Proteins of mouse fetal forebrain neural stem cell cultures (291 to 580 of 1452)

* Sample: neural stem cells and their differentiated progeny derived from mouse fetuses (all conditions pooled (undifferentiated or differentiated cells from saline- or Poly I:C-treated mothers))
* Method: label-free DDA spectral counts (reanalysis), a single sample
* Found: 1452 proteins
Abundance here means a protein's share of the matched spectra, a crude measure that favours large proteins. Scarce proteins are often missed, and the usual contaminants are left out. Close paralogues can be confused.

Prdx2 (Peroxiredoxin-2) [Q61171]: 0.087%; Iars2 (Isoleucine--tRNA ligase, mitochondrial) [Q8BIJ6]: 0.087%; Rcn2 (Reticulocalbin-2) [Q8BP92]: 0.087%; Rtcb (RNA-splicing ligase RtcB homolog) [Q99LF4]: 0.087%; Atxn10 (Ataxin-10) [P28658]: 0.087%; Gpd1 (Glycerol-3-phosphate dehydrogenase [NAD(+)], cytoplasmic) [P13707]: 0.087%; Rps3a (Small ribosomal subunit protein eS1) [P97351]: 0.087%; Strap (Serine-threonine kinase receptor-associated protein) [Q9Z1Z2]: 0.087%; Acaa1a (3-ketoacyl-CoA thiolase A, peroxisomal) [Q921H8]: 0.087%; Pcca (Propionyl-CoA carboxylase alpha chain, mitochondrial) [Q91ZA3]: 0.087%; Psmd2 (26S proteasome non-ATPase regulatory subunit 2) [Q8VDM4]: 0.087%; Top2b (DNA topoisomerase 2-beta) [Q64511]: 0.087%; Acads (Short-chain specific acyl-CoA dehydrogenase, mitochondrial) [Q07417]: 0.087%; Atp6v1b2 (V-type proton ATPase subunit B, brain isoform) [P62814]: 0.087%; Pfkm (ATP-dependent 6-phosphofructokinase, muscle type) [P47857]: 0.087%; Itgav (Integrin alpha-V) [P43406]: 0.087%; Aldh7a1 (Alpha-aminoadipic semialdehyde dehydrogenase) [Q9DBF1]: 0.087%; H1-5 (Histone H1.5) [P43276]: 0.08%.
Hnrnpf (Heterogeneous nuclear ribonucleoprotein F) [Q9Z2X1]: 0.08%; Mdh1 (Malate dehydrogenase, cytoplasmic) [P14152]: 0.08%; Capzb (F-actin-capping protein subunit beta) [P47757]: 0.08%; Rpl10 (Large ribosomal subunit protein uL16) [Q6ZWV3]: 0.08%; Dlst (Dihydrolipoyllysine-residue succinyltransferase component of 2-oxoglutarate dehydrogenase complex, mitochondrial) [Q9D2G2]: 0.08%; Ddx21 (Nucleolar RNA helicase 2) [Q9JIK5]: 0.08%; Nop58 (Nucleolar protein 58) [Q6DFW4]: 0.08%; Psma7 (Proteasome subunit alpha type-7) [Q9Z2U0]: 0.08%; Pgm1 (Phosphoglucomutase-1) [Q9D0F9]: 0.08%; Aldh5a1 (Succinate-semialdehyde dehydrogenase, mitochondrial) [Q8BWF0]: 0.08%; Psma1 (Proteasome subunit alpha type-1) [Q9R1P4]: 0.08%; Glg1 (Golgi apparatus protein 1) [Q61543]: 0.08%; Paics (Bifunctional phosphoribosylaminoimidazole carboxylase/phosphoribosylaminoimidazole succinocarboxamide synthetase) [Q9DCL9]: 0.08%; Tagln2 (Transgelin-2) [Q9WVA4]: 0.08%; Rpl4 (Large ribosomal subunit protein uL4) [Q9D8E6]: 0.08%; Ndufa10 (NADH dehydrogenase [ubiquinone] 1 alpha subcomplex subunit 10, mitochondrial) [Q99LC3]: 0.08%; Dctn2 (Dynactin subunit 2) [Q99KJ8]: 0.08%; Dlat (Dihydrolipoyllysine-residue acetyltransferase component of pyruvate dehydrogenase complex, mitochondrial) [Q8BMF4]: 0.08%.
Pck2 (Phosphoenolpyruvate carboxykinase [GTP], mitochondrial) [Q8BH04]: 0.08%; Tjp2 (Tight junction protein 2) [Q9Z0U1]: 0.08%; Pcbp1 (Poly(rC)-binding protein 1) [P60335]: 0.08%; Acss1 (Acetyl-coenzyme A synthetase 2-like, mitochondrial) [Q99NB1]: 0.08%; Stip1 (Stress-induced-phosphoprotein 1) [Q60864]: 0.08%; Arcn1 (Coatomer subunit delta) [Q5XJY5]: 0.08%; Lmna (Prelamin-A/C) [P48678]: 0.08%; Pccb (Propionyl-CoA carboxylase beta chain, mitochondrial) [Q99MN9]: 0.074%; Rpn1 (Dolichyl-diphosphooligosaccharide--protein glycosyltransferase subunit 1) [Q91YQ5]: 0.074%; Smc3 (Structural maintenance of chromosomes protein 3) [Q9CW03]: 0.074%; Dnm1l (Dynamin-1-like protein) [Q8K1M6]: 0.074%; Acad9 (Complex I assembly factor ACAD9, mitochondrial) [Q8JZN5]: 0.074%; Echs1 (Enoyl-CoA hydratase, mitochondrial) [Q8BH95]: 0.074%; Prdx5 (Peroxiredoxin-5, mitochondrial) [P99029]: 0.074%; Pcyox1 (Prenylcysteine oxidase 1) [Q9CQF9]: 0.074%; Rack1 (Small ribosomal subunit protein RACK1) [P68040]: 0.074%; Taldo1 (Transaldolase) [Q93092]: 0.074%; Rab11b (Ras-related protein Rab-11B) [P46638]: 0.074%.
Cd109 (CD109 antigen) [Q8R422]: 0.074%; Pitrm1 (Presequence protease, mitochondrial) [Q8K411]: 0.074%; Mybbp1a (Myb-binding protein 1A) [Q7TPV4]: 0.074%; Ccdc88a (Girdin) [Q5SNZ0]: 0.074%; Khsrp (Far upstream element-binding protein 2) [Q3U0V1]: 0.074%; Nucb1 (Nucleobindin-1) [Q02819]: 0.074%; Erp44 (Endoplasmic reticulum resident protein 44) [Q9D1Q6]: 0.074%; Rplp0 (Large ribosomal subunit protein uL10) [P14869]: 0.074%; Pea15 (Astrocytic phosphoprotein PEA-15) [Q62048]: 0.074%; Dstn (Destrin) [Q9R0P5]: 0.074%; Ctnnb1 (Catenin beta-1) [Q02248]: 0.074%; Cbr1 (Carbonyl reductase [NADPH] 1) [P48758]: 0.074%; Cap1 (Adenylyl cyclase-associated protein 1) [P40124]: 0.074%; Dnm2 (Dynamin-2) [P39054]: 0.074%; Mcm3 (DNA replication licensing factor MCM3) [P25206]: 0.074%; Rab7a (Ras-related protein Rab-7a) [P51150]: 0.074%; Got2 (Aspartate aminotransferase, mitochondrial) [P05202]: 0.074%; Ftl1 (Ferritin light chain 1) [P29391]: 0.074%.
Psmc3 (26S proteasome regulatory subunit 6A) [O88685]: 0.074%; Pfas (Phosphoribosylformylglycinamidine synthase) [Q5SUR0]: 0.074%; Sorbs1 (Sorbin and SH3 domain-containing protein 1) [Q62417]: 0.074%; Hnrnpab (Heterogeneous nuclear ribonucleoprotein A/B) [Q99020]: 0.074%; Eif2s3x (Eukaryotic translation initiation factor 2 subunit 3, X-linked) [Q9Z0N1]: 0.074%; Ptma (Prothymosin alpha) [P26350]: 0.074%; Grn (Progranulin) [P28798]: 0.074%; Pdia6 (Protein disulfide-isomerase A6) [Q922R8]: 0.074%; Fdps (Farnesyl pyrophosphate synthase) [Q920E5]: 0.074%; Basp1 (Brain acid soluble protein 1) [Q91XV3]: 0.074%; Rps4x (Small ribosomal subunit protein eS4) [P62702]: 0.074%; Hdlbp (Vigilin) [Q8VDJ3]: 0.074%; Trap1 (Heat shock protein 75 kDa, mitochondrial) [Q9CQN1]: 0.074%; Gdi1 (Rab GDP dissociation inhibitor alpha) [P50396]: 0.074%; Apex1 (DNA repair nuclease/redox regulator APEX1) [P28352]: 0.074%; Kars1 (Lysine--tRNA ligase) [Q99MN1]: 0.074%; Ogdhl (2-oxoglutarate dehydrogenase-like, mitochondrial) [E9Q7L0]: 0.074%; Copb1 (Coatomer subunit beta) [Q9JIF7]: 0.074%.
Ide (Insulin-degrading enzyme) [Q9JHR7]: 0.074%; Crot (Peroxisomal carnitine O-octanoyltransferase) [Q9DC50]: 0.074%; Mthfd1l (Monofunctional C1-tetrahydrofolate synthase, mitochondrial) [Q3V3R1]: 0.074%; Prpf8 (Pre-mRNA-processing-splicing factor 8) [Q99PV0]: 0.074%; Septin11 (Septin-11) [Q8C1B7]: 0.074%; Pnp (Purine nucleoside phosphorylase) [P23492]: 0.067%; Fus (RNA-binding protein FUS) [P56959]: 0.067%; Aifm1 (Apoptosis-inducing factor 1, mitochondrial) [Q9Z0X1]: 0.067%; Dbnl (Drebrin-like protein) [Q62418]: 0.067%; Rps8 (Small ribosomal subunit protein eS8) [P62242]: 0.067%; Luc7l2 (Putative RNA-binding protein Luc7-like 2) [Q7TNC4]: 0.067%; Rpl3 (Large ribosomal subunit protein uL3) [P27659]: 0.067%; Csnk2a1 (Casein kinase II subunit alpha) [Q60737]: 0.067%; Erlin2 (Erlin-2) [Q8BFZ9]: 0.067%; Fth1 (Ferritin heavy chain) [P09528]: 0.067%; Park7 (Parkinson disease protein 7 homolog) [Q99LX0]: 0.067%; Pgd (6-phosphogluconate dehydrogenase, decarboxylating) [Q9DCD0]: 0.067%; Hyou1 (Hypoxia up-regulated protein 1) [Q9JKR6]: 0.067%.
Rps21 (Small ribosomal subunit protein eS21) [Q9CQR2]: 0.067%; Sod1 (Superoxide dismutase [Cu-Zn]) [P08228]: 0.067%; Hnrnpr (Heterogeneous nuclear ribonucleoprotein Q) [Q8VHM5]: 0.067%; Ppa2 (Inorganic pyrophosphatase 2, mitochondrial) [Q91VM9]: 0.067%; Eif3e (Eukaryotic translation initiation factor 3 subunit E) [P60229]: 0.067%; Slc25a18 (Mitochondrial glutamate carrier 2) [Q9DB41]: 0.067%; Mccc1 (Methylcrotonoyl-CoA carboxylase subunit alpha, mitochondrial) [Q99MR8]: 0.067%; Psat1 (Phosphoserine aminotransferase) [Q99K85]: 0.067%; Txndc5 (Thioredoxin domain-containing protein 5) [Q91W90]: 0.067%; Gstm5 (Glutathione S-transferase Mu 5) [P48774]: 0.067%; Rdx (Radixin) [P26043]: 0.067%; Psma6 (Proteasome subunit alpha type-6) [Q9QUM9]: 0.067%; Upf1 (Regulator of nonsense transcripts 1) [Q9EPU0]: 0.067%; Psmd12 (26S proteasome non-ATPase regulatory subunit 12) [Q9D8W5]: 0.067%; Esd (S-formylglutathione hydrolase) [Q9R0P3]: 0.067%; Atic (Bifunctional purine biosynthesis protein ATIC) [Q9CWJ9]: 0.067%; Lars1 (Leucine--tRNA ligase, cytoplasmic) [Q8BMJ2]: 0.067%; Vwa8 (von Willebrand factor A domain-containing protein 8) [Q8CC88]: 0.067%.
Copa (Coatomer subunit alpha) [Q8CIE6]: 0.067%; Supt16h (FACT complex subunit SPT16) [Q920B9]: 0.067%; Psip1 (PC4 and SFRS1-interacting protein) [Q99JF8]: 0.067%; Dhrs1 (Dehydrogenase/reductase SDR family member 1) [Q99L04]: 0.067%; Ilf2 (Interleukin enhancer-binding factor 2) [Q9CXY6]: 0.067%; Psmd13 (26S proteasome non-ATPase regulatory subunit 13) [Q9WVJ2]: 0.067%; Smc1a (Structural maintenance of chromosomes protein 1A) [Q9CU62]: 0.067%; Akr1b10 (aldose reductase) [Q8BIV6]: 0.067%; Capn2 (Calpain-2 catalytic subunit) [O08529]: 0.067%; Parp1 (Poly [ADP-ribose] polymerase 1) [P11103]: 0.067%; Rpl7 (Large ribosomal subunit protein uL30) [P14148]: 0.067%; Nedd4 (E3 ubiquitin-protein ligase NEDD4) [P46935]: 0.067%; Pafah1b1 (Platelet-activating factor acetylhydrolase IB subunit beta) [P63005]: 0.067%; Egfr (Epidermal growth factor receptor) [Q01279]: 0.067%; Mapre1 (Microtubule-associated protein RP/EB family member 1) [Q61166]: 0.067%; Glod4 (Glyoxalase domain-containing protein 4) [Q9CPV4]: 0.067%; Acot1 (Acyl-coenzyme A thioesterase 1) [O55137]: 0.067%; Bdh1 (D-beta-hydroxybutyrate dehydrogenase, mitochondrial) [Q80XN0]: 0.067%.
Ubap2l (Ubiquitin-associated protein 2-like) [Q80X50]: 0.067%; Adh5 (Alcohol dehydrogenase class-3) [P28474]: 0.067%; Ncam1 (Neural cell adhesion molecule 1) [P13595]: 0.067%; Hmgcs1 (Hydroxymethylglutaryl-CoA synthase, cytoplasmic) [Q8JZK9]: 0.067%; Hip1 (Huntingtin-interacting protein 1) [Q8VD75]: 0.067%; Ola1 (Obg-like ATPase 1) [Q9CZ30]: 0.06%; Rps10 (Small ribosomal subunit protein eS10) [P63325]: 0.06%; U2af2 (Splicing factor U2AF 65 kDa subunit) [P26369]: 0.06%; Hsd17b10 (3-hydroxyacyl-CoA dehydrogenase type-2) [O08756]: 0.06%; Me1 (NADP-dependent malic enzyme) [P06801]: 0.06%; Ywhab (14-3-3 protein beta/alpha) [Q9CQV8]: 0.06%; Prdx3 (Thioredoxin-dependent peroxide reductase, mitochondrial) [P20108]: 0.06%; Eef1d (Elongation factor 1-delta) [P57776]: 0.06%; Idi1 (Isopentenyl-diphosphate Delta-isomerase 1) [P58044]: 0.06%; Rpl8 (Large ribosomal subunit protein uL2) [P62918]: 0.06%; Rplp2 (Large ribosomal subunit protein P2) [P99027]: 0.06%; Gm2a (Ganglioside GM2 activator) [Q60648]: 0.06%; Hadh (Hydroxyacyl-coenzyme A dehydrogenase, mitochondrial) [Q61425]: 0.06%.
Suclg1 (Succinate--CoA ligase [ADP/GDP-forming] subunit alpha, mitochondrial) [Q9WUM5]: 0.06%; Ndufs3 (NADH dehydrogenase [ubiquinone] iron-sulfur protein 3, mitochondrial) [Q9DCT2]: 0.06%; Nes (Nestin) [Q6P5H2]: 0.06%; Lasp1 (LIM and SH3 domain protein 1) [Q61792]: 0.06%; Ctsc (Dipeptidyl peptidase 1) [P97821]: 0.06%; Rps5 (Small ribosomal subunit protein uS7) [P97461]: 0.06%; Rpl17 (Large ribosomal subunit protein uL22) [Q9CPR4]: 0.06%; St13 (Hsc70-interacting protein) [Q99L47]: 0.06%; Psmd6 (26S proteasome non-ATPase regulatory subunit 6) [Q99JI4]: 0.06%; Dctn1 (Dynactin subunit 1) [O08788]: 0.06%; Hibch (3-hydroxyisobutyryl-CoA hydrolase, mitochondrial) [Q8QZS1]: 0.06%; Xpo1 (Exportin-1) [Q6P5F9]: 0.06%; FAM120A (Constitutive coactivator of PPAR-gamma-like protein 1) [Q6A0A9]: 0.06%; Pds5b (Sister chromatid cohesion protein PDS5 homolog B) [Q4VA53]: 0.06%; Gmps (GMP synthase [glutamine-hydrolyzing]) [Q3THK7]: 0.06%; Cpe (Carboxypeptidase E) [Q00493]: 0.06%; Ppp2cb (Serine/threonine-protein phosphatase 2A catalytic subunit beta isoform) [P62715]: 0.06%; Hdgf (Hepatoma-derived growth factor) [P51859]: 0.06%.
Cnp (2',3'-cyclic-nucleotide 3'-phosphodiesterase) [P16330]: 0.06%; Hcfc1 (Host cell factor 1) [Q61191]: 0.06%; Plxnb2 (Plexin-B2) [B2RXS4]: 0.06%; Vdac3 (Non-selective voltage-gated ion channel VDAC3) [Q60931]: 0.06%; Gna13 (Guanine nucleotide-binding protein subunit alpha-13) [P27601]: 0.06%; Aldh1l2 (Mitochondrial 10-formyltetrahydrofolate dehydrogenase) [Q8K009]: 0.06%; Ddx5 (Probable ATP-dependent RNA helicase DDX5) [Q61656]: 0.06%; Mcm5 (DNA replication licensing factor MCM5) [P49718]: 0.06%; Copb2 (Coatomer subunit beta') [O55029]: 0.06%; Hars1 (Histidine--tRNA ligase, cytoplasmic) [Q61035]: 0.06%; Sec31a (Protein transport protein Sec31A) [Q3UPL0]: 0.06%; Top1 (DNA topoisomerase 1) [Q04750]: 0.06%; Itgb1 (Integrin beta-1) [P09055]: 0.06%; Gusb (Beta-glucuronidase) [P12265]: 0.06%; Nadk2 (NAD kinase 2, mitochondrial) [Q8C5H8]: 0.06%; Rbm39 (RNA-binding protein 39) [Q8VH51]: 0.06%; Psmc6 (26S proteasome regulatory subunit 10B) [P62334]: 0.06%; Srrm2 (Serine/arginine repetitive matrix protein 2) [Q8BTI8]: 0.06%.
Vps35 (Vacuolar protein sorting-associated protein 35) [Q9EQH3]: 0.06%; Snx2 (Sorting nexin-2) [Q9CWK8]: 0.06%; Add1 (Alpha-adducin) [Q9QYC0]: 0.06%; Aldh4a1 (Delta-1-pyrroline-5-carboxylate dehydrogenase, mitochondrial) [Q8CHT0]: 0.06%; Ccar1 (Cell division cycle and apoptosis regulator protein 1) [Q8CH18]: 0.06%; Txnrd1 (Thioredoxin reductase 1, cytoplasmic) [Q9JMH6]: 0.06%; Map1a (Microtubule-associated protein 1A) [Q9QYR6]: 0.06%; Prmt1 (Protein arginine N-methyltransferase 1) [Q9JIF0]: 0.06%; Atxn2l (Ataxin-2-like protein) [Q7TQH0]: 0.06%; Gtf2i (General transcription factor II-I) [Q9ESZ8]: 0.06%; Cyb5r3 (NADH-cytochrome b5 reductase 3) [Q9DCN2]: 0.06%; Ndufa9 (NADH dehydrogenase [ubiquinone] 1 alpha subcomplex subunit 9, mitochondrial) [Q9DC69]: 0.06%; Fbl (rRNA 2'-O-methyltransferase fibrillarin) [P35550]: 0.06%; Ak2 (Adenylate kinase 2, mitochondrial) [Q9WTP6]: 0.053%; Sae1 (SUMO-activating enzyme subunit 1) [Q9R1T2]: 0.053%; Clic4 (Chloride intracellular channel protein 4) [Q9QYB1]: 0.053%; Rhoa (Transforming protein RhoA) [Q9QUI0]: 0.053%; Gars1 (Glycine--tRNA ligase) [Q9CZD3]: 0.053%.
Nsfl1c (NSFL1 cofactor p47) [Q9CZ44]: 0.053%; Serbp1 (SERPINE1 mRNA-binding protein 1) [Q9CY58]: 0.053%; Actr3 (Actin-related protein 3) [Q99JY9]: 0.053%; Ndufs2 (NADH dehydrogenase [ubiquinone] iron-sulfur protein 2, mitochondrial) [Q91WD5]: 0.053%; Eef1b (Elongation factor 1-beta) [O70251]: 0.053%; Gnb2 (Guanine nucleotide-binding protein G(I)/G(S)/G(T) subunit beta-2) [P62880]: 0.053%; Arpc3 (Actin-related protein 2/3 complex subunit 3) [Q9JM76]: 0.053%; Rpl23a (Large ribosomal subunit protein uL23) [P62751]: 0.053%; Ube2l3 (Ubiquitin-conjugating enzyme E2 L3) [P68037]: 0.053%; Atp5pf (ATP synthase peripheral stalk subunit F6, mitochondrial) [P97450]: 0.053%; Psmb6 (Proteasome subunit beta type-6) [Q60692]: 0.053%; Eif4b (Eukaryotic translation initiation factor 4B) [Q8BGD9]: 0.053%; Tomm22 (Mitochondrial import receptor subunit TOM22 homolog) [Q9CPQ3]: 0.053%; Hnrnpa0 (Heterogeneous nuclear ribonucleoprotein A0) [Q9CX86]: 0.053%; Hnrnpc (Heterogeneous nuclear ribonucleoproteins C1/C2) [Q9Z204]: 0.053%; Pla2g7 (Platelet-activating factor acetylhydrolase) [Q60963]: 0.053%; Bclaf1 (Bcl-2-associated transcription factor 1) [Q8K019]: 0.053%; Rps12 (Small ribosomal subunit protein eS12) [P63323]: 0.053%.
Rps17 (Small ribosomal subunit protein eS17) [P63276]: 0.053%; Cycs (Cytochrome c, somatic) [P62897]: 0.053%; Rpl23 (Large ribosomal subunit protein uL14) [P62830]: 0.053%; Rpl5 (Large ribosomal subunit protein uL18) [P47962]: 0.053%; Eif3b (Eukaryotic translation initiation factor 3 subunit B) [Q8JZQ9]: 0.053%; Rps7 (Small ribosomal subunit protein eS7) [P62082]: 0.053%; Lamp2 (Lysosome-associated membrane glycoprotein 2) [P17047]: 0.053%; Sf3a1 (Splicing factor 3A subunit 1) [Q8K4Z5]: 0.053%; Rps24 (Small ribosomal subunit protein eS24) [P62849]: 0.053%; Sgta (Small glutamine-rich tetratricopeptide repeat-containing protein alpha) [Q8BJU0]: 0.053%; Snx3 (Sorting nexin-3) [O70492]: 0.053%; Aldh9a1 (4-trimethylaminobutyraldehyde dehydrogenase) [Q9JLJ2]: 0.053%; Eif3i (Eukaryotic translation initiation factor 3 subunit I) [Q9QZD9]: 0.053%; Eci2 (Enoyl-CoA delta isomerase 2) [Q9WUR2]: 0.053%; Dnpep (Aspartyl aminopeptidase) [Q9Z2W0]: 0.053%; Slc25a4 (ADP/ATP translocase 1) [P48962]: 0.053%; Cbr3 (Carbonyl reductase [NADPH] 3) [Q8K354]: 0.053%; Hnrnpd (Heterogeneous nuclear ribonucleoprotein D0) [Q60668]: 0.053%.
Ddah2 (Putative hydrolase DDAH2) [Q99LD8]: 0.053%; Srsf5 (Serine/arginine-rich splicing factor 5) [O35326]: 0.053%; Mapt (Microtubule-associated protein tau) [P10637]: 0.053%; Nln (Neurolysin, mitochondrial) [Q91YP2]: 0.053%; Ca3 (Carbonic anhydrase 3) [P16015]: 0.053%; Ptbp1 (Polypyrimidine tract-binding protein 1) [P17225]: 0.053%; Ppib (Peptidyl-prolyl cis-trans isomerase B) [P24369]: 0.053%; Aco1 (Cytoplasmic aconitate hydratase) [P28271]: 0.053%; Camk2b (Calcium/calmodulin-dependent protein kinase type II subunit beta) [P28652]: 0.053%; Hmgb2 (High mobility group protein B2) [P30681]: 0.053%; Fmr1 (Fragile X messenger ribonucleoprotein 1) [P35922]: 0.053%; Stat3 (Signal transducer and activator of transcription 3) [P42227]: 0.053%; Crkl (Crk-like protein) [P47941]: 0.053%; Mpst (3-mercaptopyruvate sulfurtransferase) [Q99J99]: 0.053%; Yars1 (Tyrosine--tRNA ligase, cytoplasmic) [Q91WQ3]: 0.053%; Psma2 (Proteasome subunit alpha type-2) [P49722]: 0.053%; Sf3b2 (Splicing factor 3B subunit 2) [Q3UJB0]: 0.053%; Gcn1 (Stalled ribosome sensor GCN1) [E9PVA8]: 0.053%.
Man2b2 (Epididymis-specific alpha-mannosidase) [O54782]: 0.053%; Gba1 (Lysosomal acid glucosylceramidase) [P17439]: 0.053%; Kif2a (Kinesin-like protein KIF2A) [P28740]: 0.053%; Ctnnd1 (Catenin delta-1) [P30999]: 0.053%; Rps11 (Small ribosomal subunit protein uS17) [P62281]: 0.053%; Gaa (Lysosomal alpha-glucosidase) [P70699]: 0.053%; Map4k4 (Mitogen-activated protein kinase kinase kinase kinase 4) [P97820]: 0.053%; Pbxip1 (Pre-B-cell leukemia transcription factor-interacting protein 1) [Q3TVI8]: 0.053%; Eif4g2 (Eukaryotic translation initiation factor 4 gamma 2) [Q62448]: 0.053%; Rnh1 (Ribonuclease inhibitor) [Q91VI7]: 0.053%; Carmil1 (F-actin-uncapping protein LRRC16A) [Q6EDY6]: 0.053%; Nomo1 (BOS complex subunit NOMO1) [Q6GQT9]: 0.053%; Cyfip1 (Cytoplasmic FMR1-interacting protein 1) [Q7TMB8]: 0.053%; Scrib (Protein scribble homolog) [Q80U72]: 0.053%; Llgl1 (Lethal(2) giant larvae protein homolog 1) [Q80Y17]: 0.053%; Hnrnpul1 (Heterogeneous nuclear ribonucleoprotein U-like protein 1) [Q8VDM6]: 0.053%; Fam98b (Protein FAM98B) [Q80VD1]: 0.053%; Lmnb2 (Lamin-B2) [P21619]: 0.053%.
Psmc5 (26S proteasome regulatory subunit 8) [P62196]: 0.053%; Hspa4l (Heat shock 70 kDa protein 4L) [P48722]: 0.053%.